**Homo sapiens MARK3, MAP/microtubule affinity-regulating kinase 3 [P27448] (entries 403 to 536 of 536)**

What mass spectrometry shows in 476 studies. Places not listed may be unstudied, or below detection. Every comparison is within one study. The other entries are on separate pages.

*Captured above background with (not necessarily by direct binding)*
• Kir2.1 Δ314-315 mutant BioID vs transmembrane control BioID — BirA*-FLAG bait BioID streptavidin pull-downs from human Flp-In T-REx 293 cells — 4-fold (n=3)
• EPHB6-BirA*-FLAG pull-down vs YFP-BirA*-FLAG control — streptavidin pull-downs from human Flp-In T-REx HEK293 cells expressing BirA* fusion proteins, treated with tetracycline and biotin — 14-fold (n=3)
• LYN-miniTurbo pull-down vs GFP-miniTurbo, both DMSO — streptavidin pull-downs of miniTurbo proximity labelling in human Flp-In T-REx 293 cells — 5.9-fold (n=3)
• EGFP-MAST1 truncation mast27 pull-down vs EGFP alone — GFP-Trap pull-downs from human HEK293 cells overexpressing EGFP-tagged constructs — 20-fold (n=3)
• EGFP-MAST1 truncation mast116 pull-down vs EGFP alone — GFP-Trap pull-downs from human HEK293 cells overexpressing EGFP-tagged constructs — 33-fold (n=3)
• EGFP-MAST1 truncation mast168 pull-down vs EGFP alone — GFP-Trap pull-downs from human HEK293 cells overexpressing EGFP-tagged constructs — 21-fold (n=3)
• miniTurbo-CSNK1G1 (30 min biotin) vs miniTurbo-V5 alone (60 min biotin) — streptavidin pull-downs from human HEK293T cells — quantified only in CK1γ1 bait (n=3)
• TRMT112-BirA* pull-down vs BirA* alone — BioID streptavidin pull-downs from human HEK293T cells — 2.7-fold (n=5)
• TRMT112-BirA* pull-down vs eGFP-BirA* — BioID streptavidin pull-downs from human HEK293T cells — 2.6-fold (n=5)
• nucleosome pull-down vs empty beads — streptavidin-bead pull-downs from human HEK293T cell lysate — 11-fold (n=3)
• EPHA2-BirA*-FLAG BioID vs YFP-BirA*-FLAG control — streptavidin pull-downs from human HEK293 T-REx cells expressing BirA*-FLAG fusions, induced with tetracycline and treated with biotin — 11-fold (n=3)
• BirA-alpha-catenin pull-down vs BirA empty vector — streptavidin pull-downs from human HLF hepatocellular carcinoma cells expressing doxycycline-induced BirA-tagged proteins — quantified only in BirA-CTNNA1 (n=3)
• EV RNA-tagged pull-down vs control, 3 h co-incubation — RNA-binding protein pull-downs from human Jurkat T cells co-incubated with EVs from RBE cells — quantified only in EV RNA 3 h (n=3)
• EV RNA-tagged pull-down vs control, 5 h co-incubation — RNA-binding protein pull-downs from human Jurkat T cells co-incubated with EVs from RBE cells — quantified only in EV RNA 5 h (n=3)
• GFP-PRICKLE1 pull-down vs GFP alone — anti-GFP pull-downs from human MDA-MB-231 breast cancer cells stably expressing GFP or GFP-PRICKLE1 — quantified only in GFP-PRICKLE1 (n=2)
• 1 µM XO44 probe vs no probe (DMSO only) — XO44 probe pull-downs from human MV4-11 cells — quantified only in Probe only (n=2)
• ARID1A antibody pull-down vs IgG control — anti-ARID1A co-immunoprecipitations from human UROtsa urothelial cells — 3.8-fold (n=3)

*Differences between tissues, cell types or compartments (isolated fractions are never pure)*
• late vs early endosomes, infected without amphotericin B — Homo sapiens A549 cells — 2.1-fold lower (n=3)
• primary adipocytes vs stromal vascular fraction — Homo sapiens — 1.8-fold higher (n=7)
• nucleus vs cytosol, resting cells — Homo sapiens CD4+ T cells — 1.5-fold lower (n=3)
• membrane/organelle fraction vs cytosol, resting cells — Homo sapiens CD4+ T cells — 2.1-fold lower (n=3)
• hepatic stellate cells vs hepatocytes — Homo sapiens — 7.4-fold higher (n=3)
• HT-29 cells vs iPSCs — Homo sapiens — 1.5-fold lower (n=3)
• neurites vs somata, wild-type ZNF804A — Homo sapiens iPSC-derived cortical neurons — 2.3-fold higher (n=5)
• hSYN1::dTomato+ neurons vs SOX2::EGFP+ progenitors at day 40 — Homo sapiens — 1.8-fold higher (n=3)
• hSYN1::dTomato+ neurons vs SOX2::EGFP+ progenitors at day 60 — Homo sapiens — 1.4-fold higher (n=3)
• hSYN1::dTomato+ neurons vs SOX2::EGFP+ progenitors at day 120 — Homo sapiens — 1.4-fold higher (n=3)
• RKO cells vs iPSCs — Homo sapiens — 1.9-fold higher (n=3)
• skull vs vertebra — Homo sapiens — 1.6-fold lower (n=15)
• extracellular vesicles vs whole cell lysate — Homo sapiens trophectoderm stem cells — 5.3-fold higher (n=6)

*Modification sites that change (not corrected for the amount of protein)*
• K681 ubiquitylation (GlyGly on lysine) (P27448): atrial fibrillation vs sinus rhythm — left atrial appendage tissue of patients undergoing cardiac valve surgery — 1.7-fold higher (n=3)
• S341 phosphorylation (P27448): orthochromatic stage vs polychromatophilic stage — FACS-sorted erythroid cells from in vitro differentiation of human CD34+ hematopoietic stem and progenitor cells — 3.4-fold higher (n=4)
• S377 phosphorylation (P27448): brigatinib (2.5 µM, 24 h) vs untreated — human OVCAR-8 ovarian cancer cells — 1.8-fold lower (n=3)
• S378 phosphorylation (P27448): 30 min anti-IgM stimulation vs unstimulated, both with DMSO solvent — human BL-2 Burkitt lymphoma cells — 1.4-fold lower (n=2)
• S378 phosphorylation (P27448): 10% serum (10 min) vs untreated — human cardiac myocytes (HCM) in culture — 25-fold lower (n=4)
• S378 phosphorylation (P27448): 10% serum (10 min) vs untreated — human ML-1 cells — 2.6-fold lower (n=4)
• S380 phosphorylation (P27448): 10% serum (10 min) vs untreated — human cardiac myocytes (HCM) in culture — 23-fold higher (n=4)
• S380 phosphorylation (P27448): 10% serum (10 min) vs untreated — human ML-1 cells — 35-fold higher (n=4)
• S380 phosphorylation (P27448): DYRK1B-SFB overexpression (doxycycline, 36 h) vs DYRK1B control line — human RPE1 epithelial cells — 2.6-fold higher (n=2)
• S383 phosphorylation (P27448): 30 min anti-IgM stimulation vs unstimulated, both with DMSO solvent — human BL-2 Burkitt lymphoma cells — 1.5-fold lower (n=2)
• S383 phosphorylation (P27448): orthochromatic stage vs polychromatophilic stage — FACS-sorted erythroid cells from in vitro differentiation of human CD34+ hematopoietic stem and progenitor cells — 1.9-fold higher (n=4)
• S390 phosphorylation (P27448): 10% serum (10 min) vs untreated — human HaCaT cells — 21-fold lower (n=4)
• S391 phosphorylation (P27448): 10% serum (10 min) vs untreated — human cardiac myocytes (HCM) in culture — 18-fold higher (n=4)
• S391 phosphorylation (P27448): 10% serum (10 min) vs untreated — human HaCaT cells — 3.8-fold higher (n=4)
• S391 phosphorylation (P27448): tamoxifen-resistant (TAMR) vs parental, both serum-starved and unstimulated — human MCF7 breast cancer cells — 8.4-fold higher (n=3)
• S400 phosphorylation (P27448): hypoxia and glucose deprivation vs normoxia and glucose-replete — human 5637 bladder cancer cells — quantified only in 5637 normoxia (n=3)
• S400 phosphorylation (P27448): 30 min anti-IgM stimulation vs unstimulated, both with DMSO solvent — human BL-2 Burkitt lymphoma cells — 2.1-fold lower (n=2)
• S400 phosphorylation (P27448): 10% serum (10 min) vs untreated — human cardiac myocytes (HCM) in culture — 2-fold lower (n=4)
• S400 phosphorylation (P27448): 10% serum (10 min) vs untreated — human DLD-1 cells — 1.8-fold lower (n=4)
• S400 phosphorylation (P27448): 10% serum (10 min) vs untreated — human HaCaT cells — 1.8-fold lower (n=4)
• S400 phosphorylation (P27448): MRTX1257 (24 h) vs DMSO — human MIA PaCa-2 pancreatic cancer cells — 1.4-fold lower (n=4)
• S400 phosphorylation (P27448): LB-100 (4 µM, 12 h) vs untreated — human SW-480 colorectal adenocarcinoma cells — 3.1-fold higher (n=4)
• S410 phosphorylation (P27448): Prostetin (250 nM, 1 h) vs DMSO, both stimulated with bFGF — human D425 medulloblastoma cells — 1.4-fold lower (n=3)
• S410 phosphorylation (P27448): okadaic acid vs untreated — human retinal pigment epithelial cells — 1.3-fold higher (n=3)
• S410 phosphorylation (P27448): 4 days vs 0 min of differentiation — human pluripotent stem cells differentiating into cerebral organoids — 2.6-fold higher (n=4)
• S410 phosphorylation (P27448): 8 days vs 0 min of differentiation — human pluripotent stem cells differentiating into cerebral organoids — 3.6-fold higher (n=4)
• S411 phosphorylation (P27448): 4 days vs 0 min of differentiation — human pluripotent stem cells differentiating into cerebral organoids — 2.1-fold higher (n=4)
• S411 phosphorylation (P27448): 8 days vs 0 min of differentiation — human pluripotent stem cells differentiating into cerebral organoids — 3.2-fold higher (n=4)
• S411 and/or S412 phosphorylation (P27448): USP7 inhibitor (2 h) vs untreated — human retinal pigment epithelial cells — 2.7-fold higher (n=3)
• S411 and/or S412 phosphorylation (P27448): USP7 inhibitor (4 h) vs untreated — human retinal pigment epithelial cells — 2.2-fold higher (n=2)
• S411 and/or S412 phosphorylation (P27448): okadaic acid vs untreated — human retinal pigment epithelial cells — 2-fold higher (n=3)
• S419 phosphorylation (P27448): 10% serum (10 min) vs untreated — human DLD-1 cells — 2.1-fold higher (n=4)
• S419 phosphorylation (P27448): 10% serum (10 min) vs untreated — human HaCaT cells — 2.1-fold higher (n=4)
• S419 phosphorylation (P27448): advanced heart failure vs non-failing control — left ventricle myocardium of adult humans — 2.2-fold lower (n=8)
• S419 phosphorylation (P27448): glucagon vs vehicle — human hepatocellular carcinoma cells, phosphopeptide-enriched — 3.5-fold higher (n=4)
• S419 phosphorylation (P27448): 10% serum (10 min) vs untreated — human MIA PaCa-2 cells — 1.6-fold higher (n=4)
• S419 phosphorylation (P27448): cisplatin for 24 h vs untreated, V5-CT45 cells — human OVCAR5 ovarian cancer cells — 2.2-fold lower (n=4)
• S419 phosphorylation (P27448): vvDD-IL2 vaccinia virus infection vs mock — human PANC-1 pancreatic carcinoma cells — 1.7-fold lower (n=4)
• S419 phosphorylation (P27448): okadaic acid vs untreated — human retinal pigment epithelial cells — 1.4-fold higher (n=3)
• S419 phosphorylation (P27448): DYRK1B-SFB overexpression (doxycycline, 36 h) vs DYRK1B control line — human RPE1 epithelial cells — 1.4-fold higher (n=2)
• S419 phosphorylation (P27448): differentiated adipocytes (solvent) vs preadipocytes — differentiated human SGBS adipocytes at day 12 vs human SGBS preadipocytes — 2.9-fold lower (n=4)
• S42 phosphorylation (P27448): 10% serum (10 min) vs untreated — human cardiac myocytes (HCM) in culture — 2.7-fold lower (n=4)
• S434 phosphorylation (A0A0A0MSZ1): DYRK1A(WT)-SFB overexpression vs parental — human RPE-1 retinal pigment epithelial cells — 2-fold lower (n=4)
• S434 phosphorylation (A0A0A0MSZ1): kinase-dead DYRK1A(K188R)-SFB vs wild-type DYRK1A-SFB overexpression — human RPE-1 retinal pigment epithelial cells — 1.9-fold higher (n=4)
• S45 phosphorylation (P27448): 10% serum (10 min) vs untreated — human HaCaT cells — 4.8-fold higher (n=4)
• S45 phosphorylation (P27448): 10% serum (10 min) vs untreated — human ML-1 cells — 2.3-fold higher (n=4)
• S458 phosphorylation (P27448): 4 days vs 0 min of differentiation — human pluripotent stem cells differentiating into cerebral organoids — 1.3-fold higher (n=4)
• S458 phosphorylation (P27448): 8 days vs 0 min of differentiation — human pluripotent stem cells differentiating into cerebral organoids — 2.2-fold higher (n=4)
• S469 phosphorylation (P27448): 30 min anti-IgM stimulation vs unstimulated, both with DMSO solvent — human BL-2 Burkitt lymphoma cells — 1.5-fold lower (n=2)
• S469 phosphorylation (P27448): CRP-XL (10 µg/ml, 5 min) vs resting — washed blood platelets from healthy adult volunteers — 2.3-fold lower (n=5)
• S469 phosphorylation (P27448): 10% serum (10 min) vs untreated — human cardiac myocytes (HCM) in culture — 1.8-fold lower (n=4)
• S469 phosphorylation (P27448): osimertinib-resistant AZR4 vs sensitive parental, both treated with 50 nM osimertinib for 1 h — human H1975 lung adenocarcinoma cells — 1.8-fold lower (n=3)
• S469 phosphorylation (P27448): 10% serum (10 min) vs untreated — human HaCaT cells — 2.8-fold lower (n=4)
• S469 phosphorylation (P27448): monkeypox virus infection (12 h) vs mock — human foreskin fibroblast HFF-1 cells — 1.5-fold lower (n=5)
• S469 phosphorylation (P27448): 10% serum (10 min) vs untreated — human MIA PaCa-2 cells — 1.8-fold lower (n=4)
• S469 phosphorylation (P27448): 10% serum (10 min) vs untreated — human ML-1 cells — 1.8-fold lower (n=4)
• S469 phosphorylation (P27448): DYRK1B-SFB overexpression (doxycycline, 36 h) vs DYRK1B control line — human RPE1 epithelial cells — 1.3-fold lower (n=2)
• S469 phosphorylation (P27448): 2 µM rosiglitazone vs solvent control — differentiated human SGBS adipocytes at day 12 — 11-fold lower (n=4)
• S469 phosphorylation (P27448): differentiated adipocytes (solvent) vs preadipocytes — differentiated human SGBS adipocytes at day 12 vs human SGBS preadipocytes — 2.8-fold higher (n=4)
• S492 phosphorylation (A0A0A0MSZ1): ZNF217 knockout vs wild type — human RC-K8 lymphoma cell clones — 1.9-fold higher (n=4)
• S492 phosphorylation (A0A0A0MSZ1): DYRK1A(WT)-SFB overexpression vs parental — human RPE-1 retinal pigment epithelial cells — 1.3-fold lower (n=4)
• S492 phosphorylation (A0A0A0MSZ1): kinase-dead DYRK1A(K188R)-SFB vs wild-type DYRK1A-SFB overexpression — human RPE-1 retinal pigment epithelial cells — 1.4-fold higher (n=4)
• S499 phosphorylation (P27448): DYRK1B-SFB overexpression (doxycycline, 36 h) vs DYRK1B control line — human RPE1 epithelial cells — 1.4-fold lower (n=2)
• S540 phosphorylation (P27448): orthochromatic stage vs polychromatophilic stage — FACS-sorted erythroid cells from in vitro differentiation of human CD34+ hematopoietic stem and progenitor cells — 2.5-fold higher (n=4)
• S540 phosphorylation (P27448): 10% serum (10 min) vs untreated — human HepG2 cells — 7.7-fold higher (n=4)
• S540 and/or S543 phosphorylation (P27448): IGF-1 (10 nM, 15 min) vs unstimulated — human SH-SY5Y neuroblastoma cells, serum-starved for 4 h — 2.4-fold higher (n=6)
• S540 and/or S543 phosphorylation (P27448): 1Ins analog (10 nM, 15 min) vs unstimulated — human SH-SY5Y neuroblastoma cells, serum-starved for 4 h — 2.5-fold higher (n=6)
• S543 phosphorylation (P27448): 10% serum (10 min) vs untreated — human cardiac myocytes (HCM) in culture — 1.7-fold higher (n=4)
• S543 phosphorylation (P27448): orthochromatic stage vs polychromatophilic stage — FACS-sorted erythroid cells from in vitro differentiation of human CD34+ hematopoietic stem and progenitor cells — 2.1-fold higher (n=4)
• S543 phosphorylation (P27448): USP7 inhibitor (2 h) vs untreated — human retinal pigment epithelial cells — 1.4-fold higher (n=3)
• S543 phosphorylation (P27448): USP7 inhibitor (4 h) vs untreated — human retinal pigment epithelial cells — 1.5-fold higher (n=2)
• S543 phosphorylation (P27448): okadaic acid vs untreated — human retinal pigment epithelial cells — 1.6-fold higher (n=3)
• S563 phosphorylation (P27448): 8 days vs 0 min of differentiation — human pluripotent stem cells differentiating into cerebral organoids — 1.4-fold higher (n=4)
• S583 phosphorylation (P27448): 10% serum (10 min) vs untreated — human DLD-1 cells — 2.2-fold lower (n=4)
• S583 phosphorylation (P27448): 10% serum (10 min) vs untreated — human HaCaT cells — 18-fold higher (n=4)
• S583 phosphorylation (P27448): calcium ionophore-derived EVs (30 min) vs PBS — human HMEC-1 microvascular endothelial cells — 3-fold lower (n=3)
• S583 phosphorylation (P27448): long-term estrogen-deprived (LTED) vs parental, both serum-starved and unstimulated — human MCF7 breast cancer cells — 9.3-fold lower (n=3)
• S601 phosphorylation (P27448): 10% serum (10 min) vs untreated — human HaCaT cells — 2.1-fold lower (n=4)
• S601 phosphorylation (P27448): USP7 inhibitor (2 h) vs untreated — human retinal pigment epithelial cells — 1.8-fold higher (n=3)
• S601 phosphorylation (P27448): USP7 inhibitor (4 h) vs untreated — human retinal pigment epithelial cells — 1.8-fold higher (n=2)
• S601 phosphorylation (P27448): okadaic acid vs untreated — human retinal pigment epithelial cells — 2.5-fold higher (n=3)
• S601 phosphorylation (P27448): 8 days vs 0 min of differentiation — human pluripotent stem cells differentiating into cerebral organoids — 1.5-fold higher (n=4)
• S601 phosphorylation (P27448): LB-100 (4 µM, 12 h) vs untreated — human SW-480 colorectal adenocarcinoma cells — 2-fold higher (n=4)
• S639 phosphorylation (P27448): 4 days vs 0 min of differentiation — human pluripotent stem cells differentiating into cerebral organoids — 1.3-fold higher (n=4)
• S639 phosphorylation (P27448): 8 days vs 0 min of differentiation — human pluripotent stem cells differentiating into cerebral organoids — 1.5-fold higher (n=4)
• S643 phosphorylation (P27448): MRTX1257 (24 h) vs DMSO — human MIA PaCa-2 pancreatic cancer cells — 1.5-fold lower (n=4)
• S643 phosphorylation (P27448): okadaic acid vs untreated — human retinal pigment epithelial cells — 1.5-fold higher (n=3)
• S643 phosphorylation (P27448): LB-100 (4 µM, 12 h) vs untreated — human SW-480 colorectal adenocarcinoma cells — 4.7-fold higher (n=4)
• T491 phosphorylation (P27448): 30 min anti-IgM stimulation vs unstimulated, both with DMSO solvent — human BL-2 Burkitt lymphoma cells — 1.9-fold higher (n=2)
• T491 phosphorylation (P27448): 10% serum (10 min) vs untreated — human cardiac myocytes (HCM) in culture — 51-fold higher (n=4)
• T536 phosphorylation (P27448): 10% serum (10 min) vs untreated — human DLD-1 cells — 3.4-fold lower (n=4)
• T536 phosphorylation (P27448): 10% serum (10 min) vs untreated — human HaCaT cells — 26-fold lower (n=4)
• T536 phosphorylation (P27448): monkeypox virus infection (24 h) vs mock — human foreskin fibroblast HFF-1 cells — 1.7-fold lower (n=5)
• T536 phosphorylation (P27448): 10% serum (10 min) vs untreated — human MIA PaCa-2 cells — 3.6-fold lower (n=4)
• T549 phosphorylation (P27448): 10% serum (10 min) vs untreated — human cardiac myocytes (HCM) in culture — 5.5-fold lower (n=4)
• T549 phosphorylation (P27448): 10% serum (10 min) vs untreated — human DLD-1 cells — 1.8-fold lower (n=4)
• T549 phosphorylation (P27448): 10% serum (10 min) vs untreated — human HaCaT cells — 5-fold lower (n=4)
• T549 phosphorylation (P27448): glucagon vs vehicle — human hepatocellular carcinoma cells, phosphopeptide-enriched — 2.3-fold lower (n=4)
• T549 phosphorylation (P27448): 10% serum (10 min) vs untreated — human ML-1 cells — 1.7-fold lower (n=4)
• T549 phosphorylation (P27448): IGF-1 (10 nM, 15 min) vs unstimulated — human SH-SY5Y neuroblastoma cells, serum-starved for 4 h — 1.7-fold lower (n=6)
• T549 phosphorylation (P27448): 1Ins analog (10 nM, 15 min) vs unstimulated — human SH-SY5Y neuroblastoma cells, serum-starved for 4 h — 1.8-fold lower (n=6)
• Y418 phosphorylation (P27448): 10% serum (10 min) vs untreated — human DLD-1 cells — 19-fold higher (n=4)
• Y418 phosphorylation (P27448): 10% serum (10 min) vs untreated — human HepG2 cells — 5.3-fold higher (n=4)
• Y690 phosphotyrosine (P27448): ETC-159 (56 h) vs vehicle — orthotopic xenograft tumours of human HPAF-II pancreatic cancer cells in NSG mice — 2-fold lower (n=5)